# Arabidopsis thaliana SSL7 (Protein STRICTOSIDINE SYNTHASE-LIKE 7)

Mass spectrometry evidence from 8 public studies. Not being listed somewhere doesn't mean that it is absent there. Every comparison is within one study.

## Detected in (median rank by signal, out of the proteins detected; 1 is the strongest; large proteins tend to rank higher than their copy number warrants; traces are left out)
root; no. 2700 of 7300 (2 studies, 1100 to 4300)
seed; no. 3400 of 7800 (1 study)
whole plant; no. 4700 of 10000 (1 study)

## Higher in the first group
pNHP1 line vs wild type [leaves of 28-day-old Arabidopsis thaliana plants]: 3.7× (n=3)
pNHP2 line vs wild type [leaves of 28-day-old Arabidopsis thaliana plants]: 2.4× (n=3)
Cvi-0 vs Col-0, imbibed seeds, monosomal fraction [seeds of Arabidopsis thaliana accession Cvi-0 vs seeds of Arabidopsis thaliana accession Col-0]: 5× (n=3)
snap33-1 mutant vs wild type [12-day-old Arabidopsis thaliana seedlings]: 9.5× (n=3)

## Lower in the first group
imbibed (48 h) vs after-ripened seeds, monosomal fraction [seeds of Arabidopsis thaliana accession Col-0]: 6.2× (n=3)

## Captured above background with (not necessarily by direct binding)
YFP-RH3 pull-down vs untransformed control, Pst DC3000 hrcC- inoculated [anti-GFP pull-downs from leaves of adult Arabidopsis thaliana plants inoculated with Pseudomonas syringae pv. tomato DC3000 hrcC-]: quantified only in RH3 hrcC- (n=3)
YFP-RH3 pull-down vs untransformed control, Pst DC3000 (HopZ1a) inoculated [anti-GFP pull-downs from leaves of adult Arabidopsis thaliana plants inoculated with Pseudomonas syringae pv. tomato DC3000 (HopZ1a)]: quantified only in RH3 HopZ1a (n=3)